**Proteins co-purifying with doxycycline-induced C-terminally truncated FOXL2 in human KGN granulosa cells**

KGN granulosa-like cells carrying a doxycycline-inducible 3xFLAG-tagged FOXL2 lacking its C-terminal region (ΔC) were induced with doxycycline or left untreated. Anti-FLAG immunoprecipitates were then compared, with the uninduced cells as background. The truncation keeps the forkhead DNA-binding domain but removes the C-terminus, which contributes to FOXL2's transcriptional activity.

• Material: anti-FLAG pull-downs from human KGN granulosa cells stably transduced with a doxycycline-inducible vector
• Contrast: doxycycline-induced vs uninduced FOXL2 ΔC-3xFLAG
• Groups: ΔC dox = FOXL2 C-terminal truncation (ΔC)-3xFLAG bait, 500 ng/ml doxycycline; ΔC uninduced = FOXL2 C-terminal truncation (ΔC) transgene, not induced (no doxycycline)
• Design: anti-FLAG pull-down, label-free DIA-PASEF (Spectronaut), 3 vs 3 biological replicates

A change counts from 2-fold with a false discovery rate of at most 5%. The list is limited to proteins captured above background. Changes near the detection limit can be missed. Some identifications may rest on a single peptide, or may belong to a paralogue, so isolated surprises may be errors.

Of 2456 proteins compared, 61 were higher and none lower in “ΔC dox” than in “ΔC uninduced”.

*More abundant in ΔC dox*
Gene	Fold change	Consistent replicates	q
FOXK1	46-fold	3/3	0.001
XRCC5	35-fold	3/3	4e-06
XRCC6	33-fold	3/3	4e-06
TMPO	13-fold	3/3	0.0003
SDC4	12-fold	3/3	0.004
LIG3	9-fold	3/3	0.003
SDC2	6-fold	3/3	0.005
XRCC1	5.8-fold	3/3	0.02
RPA2	5.7-fold	3/3	0.005
ZEB2	5.3-fold	3/3	0.01
TOP2A	5.3-fold	3/3	0.006
SDC1	5.2-fold	3/3	0.01
RPA1	5.1-fold	3/3	0.003
ZBTB20	4.7-fold	3/3	0.001
RPA3	4.7-fold	3/3	0.004
VEZF1	4.5-fold	3/3	0.007
ZFHX4	4.5-fold	3/3	0.01
ZFHX3	4.5-fold	3/3	0.005
TOP2B	4.5-fold	3/3	0.01
RUNX1	4.4-fold	3/3	0.004
ZNF384	4.2-fold	3/3	0.001
ZNF740	4.2-fold	3/3	0.02
MAFG	4.2-fold	3/3	0.02
NR5A1	4.1-fold	3/3	0.02
CBFB	4.1-fold	3/3	0.009
LEMD2	4-fold	3/3	0.004
RPLP1	4-fold	3/3	0.004
CUX1	4-fold	3/3	0.004
RPLP0	3.9-fold	3/3	0.004
RPLP2	3.7-fold	3/3	0.005
CREB3L1	3.7-fold	3/3	0.02
GPC1	3.7-fold	3/3	0.02
BANF1	3.6-fold	3/3	0.004
EMD	3.5-fold	3/3	0.006
NFIX	3.4-fold	3/3	0.02
NR2C2	3.3-fold	3/3	0.05
NFIC	3.1-fold	3/3	0.03
LMNA	3.1-fold	3/3	0.02
FOSL2	3.1-fold	3/3	0.04
RSF1	3-fold	3/3	0.006
RPL8	3-fold	3/3	0.004
ZNF362	2.9-fold	3/3	0.006
H2AC4/H2AC25	2.8-fold	3/3	0.02
RPL14	2.8-fold	3/3	0.01
NFAT5	2.7-fold	3/3	0.05
C5orf24	2.6-fold	3/3	0.008
RPL18A	2.6-fold	3/3	0.01
RPL34	2.6-fold	3/3	0.01
RPL13A	2.5-fold	3/3	0.02
TFAM	2.5-fold	3/3	0.01
NFIA	2.4-fold	3/3	0.01
CHD4	2.4-fold	3/3	0.02
DARS1	2.3-fold	3/3	0.02
RPL15	2.3-fold	3/3	0.02
ZNF148	2.2-fold	3/3	0.04
RPL27	2.2-fold	3/3	0.04
RPL10A	2.1-fold	3/3	0.04
RPN1	2.1-fold	3/3	0.02
RPL7	2.1-fold	3/3	0.02
RPL6	2-fold	3/3	0.03
RPL4	2-fold	3/3	0.04

The forkhead factor FOXK1 is the most enriched co-purifying partner after the bait itself. It is followed by DNA repair and replication proteins (XRCC5, XRCC6, XRCC1, LIG3, the RPA trimer) and topoisomerases IIα and IIβ, many of which may co-purify through DNA. Transcription factors such as NR5A1, RUNX1 with its partner CBFB, ZFHX3 and ZFHX4 are also enriched, as are syndecans 1, 2 and 4.